PAK4 – non-specific serine/threonine protein kinase in Sus scrofa

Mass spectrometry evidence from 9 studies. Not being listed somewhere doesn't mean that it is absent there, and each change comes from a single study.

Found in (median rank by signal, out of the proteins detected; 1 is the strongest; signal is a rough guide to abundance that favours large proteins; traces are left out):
* left atrium [no. 2000 of 5200 (1 study)]
* right atrium [no. 2200 of 5200 (1 study)]
* right ventricle [no. 2200 of 5000 (1 study)]
* left ventricle [no. 2300 of 5000 (1 study)]
* pancreatic ductal organoids [no. 3100 of 8300 (1 study)]
* pituitary gland [no. 2800 of 6400 (1 study)]
* granulosa cells [no. 2100 of 3100 (1 study)]
* lung [no. 2500 of 4600 (1 study)]
* stomach pylorus [no. 2100 of 3000 (1 study)]
* ileum [no. 2200 of 3300 (1 study)]
* cecum [no. 2300 of 3500 (1 study)]
* pancreas [no. 3500 of 6500 (2 studies)]
* anterior pituitary cells [no. 4200 of 6400 (1 study)]